**MMS19 (MMS19 nucleotide excision repair protein homolog) in Homo sapiens (entries 1 to 253 of 760)**

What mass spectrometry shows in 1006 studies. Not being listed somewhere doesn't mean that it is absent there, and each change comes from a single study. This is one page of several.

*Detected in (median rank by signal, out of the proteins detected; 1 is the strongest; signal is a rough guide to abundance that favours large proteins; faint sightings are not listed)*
- cardiac organoids  no. 430 of 6600 (1 study)
- MDA-MB-231-LM2 cells  no. 440 of 5600 (1 study)
- D283 Med cells  no. 770 of 9600 (1 study)
- ovarian clear cell carcinoma cells  no. 620 of 6100 (1 study)
- K029A cells  no. 680 of 6600 (1 study)
- organotypic epidermis  no. 720 of 6700 (1 study)
- cultured cancer cells  no. 880 of 8300 (1 study)
- cultured breast cell line  no. 830 of 6900 (1 study)
- JeKo-1 cells  no. 750 of 5500 (1 study)
- NALM-6 cells  no. 920 of 8100 (1 study)
- lentoid bodies  no. 950 of 8700 (1 study)
- hTERT RPE-1 cells  no. 880 of 7100 (3 studies, 770 to 1800)
- low-grade serous ovarian cancer cells  no. 640 of 3400 (1 study)
- endothelial cells  no. 730 of 4300 (1 study)
- iPS cells  no. 720 of 3800 (4 studies, 570 to 2500)
- SaOS-2 cells  no. 990 of 7000 (1 study)
- UM-UC-3 cells  no. 760 of 4100 (2 studies, 440 to 1100)
- HEK293T cells (Homo sapiens with Severe acute respiratory syndrome coronavirus 2)  no. 860 of 5200 (1 study)
- tonsil  no. 840 of 5000 (1 study)
- HL-60 cells  no. 930 of 5800 (2 studies, 800 to 1100)
- TEX cells  no. 1000 of 6800 (1 study)
- COR-L24 cells  no. 1100 of 8500 (1 study)
- NCI-H929 cells  no. 1100 of 8500 (1 study)
- SK-BR-3 cells  no. 930 of 5600 (1 study)
- A549 cells (Homo sapiens with Human adenovirus C serotype 5)  no. 940 of 5600 (1 study)
- LS180 cells  no. 1300 of 11000 (1 study)
- liver sinusoidal endothelial cells  no. 1100 of 6800 (1 study)
- intestinal epithelial cell monolayers  no. 960 of 5500 (1 study)
- LM2 cells  no. 1100 of 7400 (1 study)
- placenta barrier model  no. 1100 of 7000 (1 study)
- OVCAR-8 cells  no. 1000 of 6000 (3 studies, 630 to 1600)
- GSC456 glioblastoma stem cells  no. 1100 of 7000 (1 study)
- blood  no. 790 of 3400 (1 study)
- RPE1 cells  no. 920 of 4600 (3 studies, 730 to 1400)
- imBMEP-A cells  no. 810 of 3500 (1 study)
- H9 embryonic stem cells  no. 930 of 4600 (1 study)
- iPSC-derived cardiac cells  no. 1200 of 6800 (1 study)
- SCaBER cells  no. 1000 of 5400 (1 study)
- Patu-T cells  no. 740 of 2800 (1 study)
- giant cell tumor of bone cells  no. 1200 of 7000 (1 study)
- iPSC-derived myoblasts  no. 1100 of 5700 (1 study)
- JJN-3 cells  no. 1300 of 8400 (1 study)
- lymphoblastoid cells  no. 860 of 3600 (2 studies, 750 to 970)
- SK-MEL-28 cells  no. 1500 of 11000 (1 study)
- bladder cancer cell lines  no. 1000 of 4900 (1 study)
- UPMM2 cells  no. 790 of 3000 (1 study)
- SET-2 cells  no. 1100 of 5900 (1 study)
- 1321N1 cells  no. 1500 of 11000 (1 study)
- 1BR3-hTERT cells  no. 1300 of 7400 (1 study)
- SW1710 cells  no. 740 of 2500 (1 study)
- stem cell-derived cerebral organoids  no. 1100 of 5600 (1 study)
- OE33 cells  no. 1000 of 4600 (2 studies, 880 to 1100)
- lymphoma cell lines  no. 1400 of 9100 (1 study)
- kidney tubular epithelial cells  no. 1400 of 9200 (1 study)
- A549 cells (Homo sapiens with Influenza B virus)  no. 1100 of 5300 (1 study)
- PSN1 cells  no. 1400 of 8900 (1 study)
- A1847 cells  no. 1000 of 4400 (1 study)
- prostate tumor orthograft (Homo sapiens with Mus musculus)  no. 830 of 3000 (1 study)
- U1 cells (Homo sapiens with Human immunodeficiency virus 1)  no. 1200 of 6400 (1 study)
- 293T cells (Homo sapiens with Severe acute respiratory syndrome coronavirus 2)  no. 1300 of 7600 (1 study)
- triple-negative breast cancer cells  no. 740 of 2300 (1 study)
- UPMM3 cells  no. 880 of 3200 (1 study)
- limbal epithelial stem cells  no. 1000 of 4100 (1 study)
- KG-1 cells  no. 1200 of 6000 (1 study)
- H4 cells  no. 1100 of 5100 (1 study)
- U937 cells  no. 1200 of 5400 (6 studies, 820 to 2300)
- PLB-985 cells  no. 1200 of 5900 (1 study)
- dental pulp stem cells  no. 1100 of 4400 (1 study)
- SNU-423 cells  no. 1300 of 6600 (1 study)
- Kasumi-1 cells  no. 1200 of 5000 (2 studies, 850 to 1500)
- osteosarcoma cells  no. 1400 of 7100 (1 study)
- SKM-1 cells  no. 1300 of 6000 (1 study)
- KG-1a cells  no. 1300 of 6000 (1 study)
- pancreatic stellate cells  no. 1100 of 4200 (1 study)
- thyroid gland  no. 1000 of 4000 (1 study)
- UT-7 cells  no. 1300 of 5900 (1 study)
- SCC13 cells  no. 1100 of 4400 (1 study)
- TT cells  no. 1500 of 8100 (1 study)
- TIG-3 cells  no. 1400 of 6700 (1 study)
- epithelial cells  no. 900 of 2900 (1 study)
- SD-1 cells  no. 1300 of 5700 (1 study)
- Ewing sarcoma xenograft tumors (Homo sapiens with Mus musculus)  no. 1300 of 5600 (1 study)
- coronary artery smooth muscle cells  no. 1000 of 3800 (1 study)
- MM6 cells  no. 1300 of 5900 (1 study)
- EOL-1 cells  no. 1300 of 5900 (1 study)
- NCI-H2030 cells  no. 1300 of 5600 (2 studies, 1200 to 1300)
- OCI-AML5 cells  no. 1300 of 5900 (1 study)
- internal thoracic artery endothelial cells  no. 940 of 3000 (1 study)
- N/TERT keratinocytes  no. 1200 of 4700 (1 study)
- SIG-M5 cells  no. 1300 of 5800 (1 study)
- ME-1 cells  no. 1300 of 5800 (1 study)
- HEL92.1.7 cells  no. 1400 of 5800 (1 study)
- T2 cells  no. 1200 of 4700 (1 study)
- ML-2 cells  no. 1400 of 5800 (1 study)
- Mono-Mac-6 cells  no. 1400 of 6000 (1 study)
- iPSC-derived neurons  no. 1500 of 6800 (6 studies, 770 to 2400)
- iPSC-derived astrocytes (Homo sapiens with JC polyomavirus)  no. 1600 of 7600 (1 study)
- bone marrow mesenchymal stem cells  no. 1400 of 5500 (2 studies, 1300 to 1400)
- Hep3B2.1-7 cells  no. 1500 of 6600 (1 study)
- cytotrophoblast progenitor cells  no. 1000 of 2900 (1 study)
- pancreatic cancer cells  no. 1600 of 7000 (2 studies, 1500 to 1700)
- MCF7-TR cells  no. 1000 of 3100 (1 study)
- skin organoid epidermis  no. 1600 of 7100 (1 study)
- HFF-1 cells (Homo sapiens with Monkeypox virus)  no. 1000 of 3000 (1 study)
- BxPC-3 cells  no. 1100 of 3400 (2 studies)
- PL-21 cells  no. 1400 of 5700 (1 study)
- CA1 region of hippocampus  no. 1400 of 5300 (1 study)
- vertebra bone marrow  no. 1400 of 5400 (1 study)
- cervical squamous cell carcinoma cells  no. 1500 of 6300 (1 study)
- SQ20B cells  no. 1100 of 3200 (1 study)
- patient-derived tumoroids  no. 1600 of 6600 (1 study)
- A549-hACE2 cells (Homo sapiens with Severe acute respiratory syndrome coronavirus 2)  no. 1600 of 6700 (1 study)
- BJ fibroblasts  no. 960 of 2500 (1 study)
- OECM-1 cells  no. 1600 of 6700 (1 study)
- GAMG cells  no. 1600 of 7000 (2 studies, 1500 to 1700)
- U2OS cells  no. 1400 of 5000 (19 studies, middle half 920 to 2100)
- T47D cells  no. 1400 of 5200 (6 studies, 510 to 3300)
- bone marrow mesenchymal stromal cells  no. 1500 of 5800 (1 study)
- HepAD38 cells  no. 1300 of 4400 (1 study)
- A549-hACE2 cells  no. 1600 of 6700 (1 study)
- HFFF2 cells (Homo sapiens with Human betaherpesvirus 5)  no. 1600 of 6800 (1 study)
- ChiPS4 cells  no. 1200 of 3900 (1 study)
- MelJuSo cells  no. 1400 of 5000 (2 studies, 1400 to 1500)
- synovial fibroblasts  no. 1600 of 6000 (1 study)
- OV81.2 cells  no. 1700 of 7200 (1 study)
- osteoblasts  no. 1700 of 7100 (1 study)
- A375 cells  no. 1600 of 6000 (13 studies, middle half 1300 to 1900)
- UPMD2 cells  no. 1100 of 3200 (1 study)
- enteroids  no. 1600 of 6300 (1 study)
- head and neck squamous cell carcinoma tumor  no. 2000 of 9200 (1 study)
- hepatic stellate cells  no. 1600 of 6400 (1 study)
- induced pluripotent stem cells  no. 1800 of 7300 (17 studies, middle half 1500 to 2100)
- Ramos cells  no. 1400 of 4500 (5 studies, 490 to 1900)
- 293T cells  no. 1500 of 5400 (2 studies, 1400 to 1700)
- OPM-2 cells  no. 1900 of 8100 (1 study)
- PC-3 cells  no. 1600 of 5800 (10 studies, middle half 1500 to 2000)
- OCI-AML2 cells  no. 1500 of 5200 (2 studies, 1400 to 1600)
- HEK293 cells  no. 1600 of 6000 (46 studies, middle half 1300 to 2200)
- Huh7 cells (Homo sapiens with SARS coronavirus)  no. 1700 of 6500 (1 study)
- NCI-H1568 cells  no. 1800 of 7200 (1 study)
- Panc 10.05 cells  no. 1600 of 5500 (1 study)
- HFFF2 cells  no. 1700 of 6700 (1 study)
- Huh7 cells (Homo sapiens with Severe acute respiratory syndrome coronavirus 2)  no. 1900 of 7600 (1 study)
- NB1 cells  no. 2000 of 8300 (2 studies, 1600 to 2300)
- HEK293T cells  no. 1600 of 5600 (38 studies, middle half 1400 to 2200)
- iPSC-derived macrophages  no. 2100 of 9100 (1 study)
- memory T cells  no. 1600 of 5500 (1 study)
- Tig120 fibroblasts  no. 1300 of 3500 (1 study)
- dermal microvascular endothelial cells  no. 1800 of 6700 (2 studies, 1700 to 1800)
- HCCLM3 cells  no. 1700 of 5800 (1 study)
- iPSC-derived endothelial cells  no. 1800 of 6700 (1 study)
- HCT116 cells  no. 1600 of 5300 (33 studies, middle half 1300 to 1900)
- NB4 cells  no. 1500 of 4900 (2 studies, 1100 to 2000)
- MEL202 R625G-DEG cells  no. 1900 of 7900 (1 study)
- LS1034 cells  no. 1900 of 7900 (1 study)
- 2102Ep cells  no. 1200 of 3200 (1 study)
- MRC-5 cells  no. 1700 of 5900 (1 study)
- retinal pigment epithelium  no. 1800 of 7100 (1 study)
- MO3.13 cells  no. 1200 of 3200 (1 study)
- naive T cells  no. 1600 of 5400 (1 study)
- Caco-2 cells  no. 1600 of 5200 (5 studies, 1400 to 3200)
- trophectoderm-like cells  no. 2100 of 8600 (1 study)
- Caki-1 cells  no. 1300 of 3400 (1 study)
- melanoma  no. 1900 of 7400 (2 studies, 1600 to 2200)
- embryonic stem cells  no. 1900 of 7200 (5 studies, 1100 to 2500)
- induced neurons  no. 1700 of 5900 (5 studies, 1000 to 3100)
- SUM159PT cells  no. 1700 of 5600 (5 studies, 600 to 3600)
- monocyte-derived macrophages  no. 1700 of 5700 (5 studies, 1500 to 3200)
- RMG-1 cells  no. 1100 of 2500 (1 study)
- MDA-MB-231 cells  no. 1500 of 4700 (34 studies, middle half 1100 to 1900)
- dermal lymphatic endothelial cells  no. 1500 of 4600 (1 study)
- HBEC3-KT cells  no. 1500 of 4600 (1 study)
- Caco-2 cells (Homo sapiens with Severe acute respiratory syndrome coronavirus 2)  no. 1600 of 5100 (4 studies, 1500 to 2000)
- Ishikawa cells  no. 1600 of 5400 (2 studies, 510 to 2800)
- BJ-5ta cells  no. 1800 of 6400 (1 study)
- A673 cells  no. 1700 of 5900 (2 studies, 1600 to 1900)
- A2780 cells  no. 1900 of 7300 (3 studies, 1600 to 2300)
- RKO cells  no. 1700 of 5900 (7 studies, 1400 to 3200)
- MRC-5 cells (Homo sapiens with Simian adenovirus Y25 with Severe acute respiratory syndrome coronavirus 2)  no. 1700 of 5900 (1 study)
- A549 cells  no. 1800 of 6500 (24 studies, middle half 1600 to 2400)
- blood outgrowth endothelial cells  no. 2100 of 8300 (1 study)
- endothelial colony forming cells  no. 2100 of 8300 (1 study)
- U-87 MG cells  no. 1600 of 5200 (4 studies, 1300 to 3000)
- SK-N-BE(2) cells  no. 1900 of 6600 (2 studies, 1500 to 2200)
- umbilical vein endothelial cells  no. 1700 of 5600 (4 studies, 1500 to 2700)
- MIA PaCa-2 cells  no. 1800 of 6100 (9 studies, middle half 1600 to 2100)
- DLD-1 cells  no. 1600 of 4600 (7 studies, 1200 to 2000)
- H441 cells  no. 2000 of 7700 (2 studies, 1900 to 2100)
- HFE cells  no. 940 of 1700 (1 study)
- SK-MEL-2 cells  no. 1900 of 6600 (1 study)
- A549 cells (Homo sapiens with Simian adenovirus Y25 with Severe acute respiratory syndrome coronavirus 2)  no. 1900 of 6400 (1 study)
- neuroepithelial stem cells  no. 1300 of 3200 (1 study)
- jejunal enteroids  no. 1900 of 6700 (1 study)
- lung microvascular endothelial cells  no. 1600 of 4600 (1 study)
- kidney endothelial cells  no. 2200 of 8500 (1 study)
- MCF10A cells  no. 1800 of 6000 (8 studies, middle half 1600 to 2300)
- WaGa cells (Homo sapiens with Merkel cell polyomavirus)  no. 1500 of 4200 (1 study)
- DU145 cells  no. 1800 of 6200 (2 studies, 1400 to 2300)
- HFF-1 cells  no. 1600 of 4700 (4 studies, 1100 to 2400)
- WM239A cells  no. 2000 of 7200 (1 study)
- trophoblast stem cells  no. 1700 of 5200 (2 studies, 1200 to 2200)
- white matter  no. 2000 of 6900 (1 study)
- A-498 cells  no. 1700 of 5300 (2 studies, 1700 to 1800)
- H4 neuroglioma cells  no. 1400 of 3500 (1 study)
- SK-MEL-147 cells  no. 2100 of 8000 (1 study)
- MKN cells  no. 1100 of 2200 (1 study)
- hESC-derived organoids  no. 2000 of 7200 (1 study)
- 786-O cells  no. 970 of 1600 (1 study)
- Flp-In 293 cells  no. 2100 of 7700 (1 study)
- MOLT-16 cells  no. 1400 of 3400 (1 study)
- perirhinal cortex  no. 1700 of 4900 (1 study)
- SW1990 cells  no. 2000 of 7000 (1 study)
- ACHN cells  no. 1400 of 3400 (1 study)
- KGN cells  no. 1500 of 4100 (3 studies, 1500 to 2000)
- lung endothelial cells  no. 2200 of 8500 (1 study)
- iPSC-derived cardiomyocytes  no. 1900 of 6400 (4 studies, 1500 to 3200)
- HFFF-TERT fibroblasts (Homo sapiens with human cytomegalovirus)  no. 1800 of 5800 (1 study)
- GP2d cells  no. 1900 of 6200 (1 study)
- NT2-D1 cells  no. 1700 of 4800 (1 study)
- brain microvascular endothelial cells  no. 1700 of 4900 (5 studies, 1300 to 2600)
- HT-1080 cells  no. 1700 of 5000 (5 studies, 1400 to 2100)
- H460 cells  no. 2000 of 6500 (1 study)
- Panc-1 cells  no. 2000 of 6600 (5 studies, 1600 to 2600)
- ECRF24 cells  no. 1400 of 3300 (1 study)
- SUP-T1 cells  no. 1400 of 3100 (1 study)
- brain endothelial cells  no. 2300 of 8500 (1 study)
- PEER cells  no. 1400 of 3400 (1 study)
- EA.hy926 cells  no. 2200 of 7900 (2 studies, 2100 to 2300)
- cultured adipocytes  no. 1900 of 6000 (1 study)
- cardiac endothelial cells  no. 2300 of 8400 (1 study)
- HFF-1 cells (Homo sapiens with Human betaherpesvirus 5)  no. 1800 of 5100 (1 study)
- RT-112 cells  no. 1300 of 2600 (1 study)
- mesenchymal stem cells  no. 2000 of 6300 (3 studies, 960 to 2100)
- JSQ-3 cells  no. 1400 of 3300 (1 study)
- glioblastoma cells  no. 2000 of 6400 (5 studies, 1200 to 3700)
- T24 cells  no. 1900 of 5700 (3 studies, 560 to 2800)
- IGROV1 cells  no. 1800 of 5200 (1 study)
- fibroblasts (Homo sapiens with human cytomegalovirus)  no. 2000 of 6600 (1 study)
- iPSC-derived retinal pigment epithelium  no. 2200 of 7600 (1 study)
- MCF-7 cells  no. 1800 of 5200 (24 studies, middle half 1700 to 2200)
- activated CD4+ T cells  no. 1500 of 3400 (1 study)
- LP-1 cells  no. 2300 of 8100 (1 study)
- EGI-1 cells  no. 1900 of 5800 (1 study)
- CHLA-266 cells  no. 1300 of 2700 (1 study)
- HUVEC-CS cells  no. 1900 of 5900 (1 study)
- ovarian tumor  no. 2200 of 7300 (3 studies, 2100 to 2800)
- H1299 cells  no. 2200 of 7300 (3 studies, 1300 to 2800)
- A549 cells (Homo sapiens with Influenza A virus)  no. 2100 of 7100 (4 studies, 1400 to 4500)
- HEK293 Flp-In cells  no. 2300 of 8400 (1 study)
- JHOC-5 cells  no. 2100 of 6900 (2 studies, 1800 to 2400)
- HepG2 cells  no. 2000 of 6200 (19 studies, middle half 1900 to 2200)
- HPDE cells  no. 1300 of 2500 (1 study)
- SCC61 cells  no. 1500 of 3300 (1 study)